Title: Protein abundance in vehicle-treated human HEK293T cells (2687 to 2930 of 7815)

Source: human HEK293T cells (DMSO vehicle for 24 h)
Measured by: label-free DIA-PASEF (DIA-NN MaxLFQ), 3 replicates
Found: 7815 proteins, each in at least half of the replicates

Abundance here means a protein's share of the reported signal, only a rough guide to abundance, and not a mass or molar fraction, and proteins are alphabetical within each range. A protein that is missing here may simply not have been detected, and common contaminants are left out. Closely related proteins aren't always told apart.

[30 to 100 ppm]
ABRAXAS2 BRISC complex subunit Abraxas 2
ACAD11 Acyl-CoA dehydrogenase family member 11
ACP2 Lysosomal acid phosphatase
ACSL1 Long-chain-fatty-acid--CoA ligase 1
ACTR10 Actin-related protein 10
ADD2 Beta-adducin
AK6 Adenylate kinase isoenzyme 6
ALG11 GDP-Man:Man(3)GlcNAc(2)-PP-Dol alpha-1,2-mannosyltransferase
ALG6 Dolichyl pyrophosphate Man9GlcNAc2 alpha-1,3-glucosyltransferase
ANAPC1 Anaphase-promoting complex subunit 1
ANK3 Ankyrin-3
ANKZF1 tRNA endonuclease ANKZF1
AP1S2 AP-1 complex subunit sigma-2
ARAP1 Arf-GAP with Rho-GAP domain, ANK repeat and PH domain-containing protein 1
ARL15 ADP-ribosylation factor-like protein 15
ARL2BP ADP-ribosylation factor-like protein 2-binding protein
ARL6IP4 ADP-ribosylation factor-like protein 6-interacting protein 4
ARPC3 Actin-related protein 2/3 complex subunit 3
ASCC2 Activating signal cointegrator 1 complex subunit 2
BABAM2 BRISC and BRCA1-A complex member 2
BIRC6 Dual E2 ubiquitin-conjugating enzyme/E3 ubiquitin-protein ligase BIRC6
BPTF Nucleosome-remodeling factor subunit BPTF
CAMK1 Calcium/calmodulin-dependent protein kinase type 1
CASP7 Caspase-7
CBL E3 ubiquitin-protein ligase CBL
CBX2 Chromobox protein homolog 2
CCDC22 Coiled-coil domain-containing protein 22
CDC27 Cell division cycle protein 27 homolog
CDC45 Cell division control protein 45 homolog
CDK5RAP1 Mitochondrial tRNA methylthiotransferase CDK5RAP1
CHAC2 Glutathione-specific gamma-glutamylcyclotransferase 2
CHAMP1 Chromosome alignment-maintaining phosphoprotein 1
CISD1 CDGSH iron-sulfur domain-containing protein 1
CKAP2 Cytoskeleton-associated protein 2
CLPTM1L Lipid scramblase CLPTM1L
CNN2 Calponin-2
CNOT6L CCR4-NOT transcription complex subunit 6-like
COG7 Conserved oligomeric Golgi complex subunit 7
COPS7A COP9 signalosome complex subunit 7a
COTL1 Coactosin-like protein
COX15 Heme A synthase COX15
CPNE8 Copine-8
CPSF4 Cleavage and polyadenylation specificity factor subunit 4
CRBN Protein cereblon
CSNK1G3 Casein kinase I isoform gamma-3
CTR9 RNA polymerase-associated protein CTR9 homolog
CUL5 Cullin-5
DCAF1 DDB1- and CUL4-associated factor 1
DCAKD Dephospho-CoA kinase domain-containing protein
DCTN3 Dynactin subunit 3
DHRS4 Dehydrogenase/reductase SDR family member 4
DHX38 Pre-mRNA-splicing factor ATP-dependent RNA helicase PRP16
DHX40 Probable ATP-dependent RNA helicase DHX40
DIP2B Disco-interacting protein 2 homolog B
DNAJC9 DnaJ homolog subfamily C member 9
DNPH1 5-hydroxymethyl-dUMP N-hydrolase
DYNC1LI2 Cytoplasmic dynein 1 light intermediate chain 2
EFL1 Elongation factor-like GTPase 1
EIF4H Eukaryotic translation initiation factor 4H
ELP5 Elongator complex protein 5
EP300 Histone acetyltransferase p300
EPS15 Epidermal growth factor receptor substrate 15
EPS15L1 Epidermal growth factor receptor substrate 15-like 1
ERAL1 GTPase Era, mitochondrial
EXOSC8 Exosome complex component RRP43
FDXR NADPH:adrenodoxin oxidoreductase, mitochondrial
FECH Ferrochelatase, mitochondrial
FKBP1A Peptidyl-prolyl cis-trans isomerase FKBP1A
FLNC Filamin-C
FN1 Fibronectin
FTSJ1 tRNA (cytidine(32)/guanosine(34)-2'-O)-methyltransferase
GAK Cyclin-G-associated kinase
GALNT1 Polypeptide N-acetylgalactosaminyltransferase 1
GCLC Glutamate--cysteine ligase catalytic subunit
GET4 Golgi to ER traffic protein 4 homolog
GINS4 DNA replication complex GINS protein SLD5
GOLGA3 Golgin subfamily A member 3
GOLGA4 Golgin subfamily A member 4
GOLPH3L Golgi phosphoprotein 3-like
GOPC Golgi-associated PDZ and coiled-coil motif-containing protein
GPX8 Probable glutathione peroxidase 8
GYS1 Glycogen [starch] synthase, muscle
HAUS5 HAUS augmin-like complex subunit 5
HDDC2 5'-deoxynucleotidase HDDC2
HIGD1A HIG1 domain family member 1A, mitochondrial
HIKESHI Protein Hikeshi
HLA-B HLA class I histocompatibility antigen, B alpha chain
IFT25 Intraflagellar transport protein 25 homolog
IGBP1 Immunoglobulin-binding protein 1
INTS1 Integrator complex subunit 1
INTS9 Integrator complex subunit 9
IRF2BPL Probable E3 ubiquitin-protein ligase IRF2BPL
IRGQ Immunity-related GTPase family Q protein
ITGA5 Integrin alpha-5
ITPK1 Inositol-tetrakisphosphate 1-kinase
JMJD6 Bifunctional arginine demethylase and lysyl-hydroxylase JMJD6
KAT7 Histone acetyltransferase KAT7
KDM2A Lysine-specific demethylase 2A
KIAA0930 Uncharacterized protein KIAA0930
KRI1 Protein KRI1 homolog
KRT8 Keratin, type II cytoskeletal 8
LEMD2 LEM domain-containing protein 2
LIMS1 LIM and senescent cell antigen-like-containing domain protein 1
MAEA E3 ubiquitin-protein transferase MAEA
MALSU1 Mitochondrial assembly of ribosomal large subunit protein 1
MBD3 Methyl-CpG-binding domain protein 3
MIEN1 Migration and invasion enhancer 1
MINDY3 Ubiquitin carboxyl-terminal hydrolase MINDY-3
MORC2 ATPase MORC2
MORF4L1 Mortality factor 4-like protein 1
MOSPD2 Motile sperm domain-containing protein 2
MOXD1 DBH-like monooxygenase protein 1
MRM3 rRNA methyltransferase 3, mitochondrial
MRPS18B Small ribosomal subunit protein mS40
MSTO1 Protein misato homolog 1
MTA3 Metastasis-associated protein MTA3
MTARC1 Mitochondrial amidoxime-reducing component 1
MVK Mevalonate kinase
MYADM Myeloid-associated differentiation marker
MYCBP2 E3 ubiquitin-protein ligase MYCBP2
MYL12B/MYL12A Myosin regulatory light chain 12B
NAA20 N-alpha-acetyltransferase 20
NAA30 N-alpha-acetyltransferase 30
NAPG Gamma-soluble NSF attachment protein
NCKIPSD NCK-interacting protein with SH3 domain
NEPRO Nucleolus and neural progenitor protein
NGLY1 Peptide-N(4)-(N-acetyl-beta-glucosaminyl)asparagine amidase
NIPBL Nipped-B-like protein
NLE1 Notchless protein homolog 1
NMNAT1 Nicotinamide/nicotinic acid mononucleotide adenylyltransferase 1
NOA1 Nitric oxide-associated protein 1
NOL8 Nucleolar protein 8
NOSIP Nitric oxide synthase-interacting protein
NRF1 Nuclear respiratory factor 1
NRM Nurim
NT5C2 Cytosolic purine 5'-nucleotidase
NTHL1 Endonuclease III-like protein 1
NUBP2 Cytosolic Fe-S cluster assembly factor NUBP2
NUDT16 U8 snoRNA-decapping enzyme
NUDT3 Diphosphoinositol polyphosphate phosphohydrolase 1
NUP42 Nucleoporin NUP42
ODR4 Protein odr-4 homolog
OGFR Opioid growth factor receptor
OSBPL8 Oxysterol-binding protein-related protein 8
OTUD5 OTU domain-containing protein 5
PACSIN3 Protein kinase C and casein kinase substrate in neurons protein 3
PALS1 Protein PALS1
PARVB Beta-parvin
PDCD10 Programmed cell death protein 10
PEBP1 Phosphatidylethanolamine-binding protein 1
PFDN2 Prefoldin subunit 2
PFKFB2 6-phosphofructo-2-kinase/fructose-2,6-bisphosphatase 2
PI4K2A Phosphatidylinositol 4-kinase type 2-alpha
PIBF1 Progesterone-induced-blocking factor 1
PIH1D1 PIH1 domain-containing protein 1
PLGRKT Plasminogen receptor (KT)
PMM2 Phosphomannomutase 2
PNKP Bifunctional polynucleotide phosphatase/kinase
POGZ Pogo transposable element with ZNF domain
POLE DNA polymerase epsilon catalytic subunit A
POLR1E DNA-directed RNA polymerase I subunit RPA49
POLR3D DNA-directed RNA polymerase III subunit RPC4
POLR3F DNA-directed RNA polymerase III subunit RPC6
POP4 Ribonuclease P protein subunit p29
PPFIA1 Liprin-alpha-1
PPIL2 RING-type E3 ubiquitin-protein ligase PPIL2
PPM1L Protein phosphatase 1L
PRKAA2 5'-AMP-activated protein kinase catalytic subunit alpha-2
PSMG4 Proteasome assembly chaperone 4
PTGFRN Prostaglandin F2 receptor negative regulator
PTPN2 Tyrosine-protein phosphatase non-receptor type 2
PYCR3 Pyrroline-5-carboxylate reductase 3
RAB11FIP1 Rab11 family-interacting protein 1
RAB18 Ras-related protein Rab-18
RAB8A Ras-related protein Rab-8A
RCC1L RCC1-like G exchanging factor-like protein
RDH14 Retinol dehydrogenase 14
RFK Riboflavin kinase
RFLNB Refilin-B
RINT1 RAD50-interacting protein 1
RMDN3 Regulator of microtubule dynamics protein 3
RMND1 Required for meiotic nuclear division protein 1 homolog
RNF20 E3 ubiquitin-protein ligase BRE1A
RNF213 E3 ubiquitin-protein ligase RNF213
RPF1 Ribosome production factor 1
RPL38 Large ribosomal subunit protein eL38
RRAS2 Ras-related protein R-Ras2
RSRC2 Arginine/serine-rich coiled-coil protein 2
SCFD2 Sec1 family domain-containing protein 2
SCO2 Protein SCO2 homolog, mitochondrial
SEC24D Protein transport protein Sec24D
SEC61A1 Protein transport protein Sec61 subunit alpha isoform 1
SETDB1 Histone-lysine N-methyltransferase SETDB1
SFXN2 Sideroflexin-2
SGPL1 Sphingosine-1-phosphate lyase 1
SIN3A Paired amphipathic helix protein Sin3a
SIRT3 NAD-dependent protein deacetylase sirtuin-3, mitochondrial
SKIC2 Superkiller complex protein 2
SKIC3 Superkiller complex protein 3
SLC1A4 Neutral amino acid transporter A
SMAD4 Mothers against decapentaplegic homolog 4
SMARCC2 SWI/SNF complex subunit SMARCC2
SMARCD2 SWI/SNF-related matrix-associated actin-dependent regulator of chromatin subfamily D member 2
SMARCE1 SWI/SNF-related matrix-associated actin-dependent regulator of chromatin subfamily E member 1
SMC6 Structural maintenance of chromosomes protein 6
SNW1 SNW domain-containing protein 1
SNX18 Sorting nexin-18
SNX24 Sorting nexin-24
SPR Sepiapterin reductase
SPTBN2 Spectrin beta chain, non-erythrocytic 2
SRBD1 S1 RNA-binding domain-containing protein 1
STARD7 StAR-related lipid transfer protein 7, mitochondrial
STXBP1 Syntaxin-binding protein 1
SUPT4H1 Transcription elongation factor SPT4
TBC1D9B TBC1 domain family member 9B
TFG Protein TFG
TMEM192 Transmembrane protein 192
TMEM65 Transmembrane protein 65
TP53BP2 Apoptosis-stimulating of p53 protein 2
TPRKB EKC/KEOPS complex subunit TPRKB
TRMU Mitochondrial tRNA-specific 2-thiouridylase 1
TTC1 Tetratricopeptide repeat protein 1
TTI1 TELO2-interacting protein 1 homolog
TUBGCP2 Gamma-tubulin complex component 2
UBQLN2 Ubiquilin-2
UFSP2 Ufm1-specific protease 2
USF1 Upstream stimulatory factor 1
USP11 Ubiquitin carboxyl-terminal hydrolase 11
UTRN Utrophin
VPS36 Vacuolar protein-sorting-associated protein 36
VPS4B Vacuolar protein sorting-associated protein 4B
VWA8 von Willebrand factor A domain-containing protein 8
WASHC3 WASH complex subunit 3
WDR4 tRNA (guanine-N(7)-)-methyltransferase non-catalytic subunit WDR4
WDR41 WD repeat-containing protein 41
WDR91 WD repeat-containing protein 91
WRN Bifunctional 3'-5' exonuclease/ATP-dependent helicase WRN
XPC DNA repair protein complementing XP-C cells
YES1 Tyrosine-protein kinase Yes
YRDC Threonylcarbamoyl-AMP synthase
YTHDC2 3'-5' RNA helicase YTHDC2
ZMYM3 Zinc finger MYM-type protein 3
ZMYND8 MYND-type zinc finger-containing chromatin reader ZMYND8
ZNF629 Zinc finger protein 629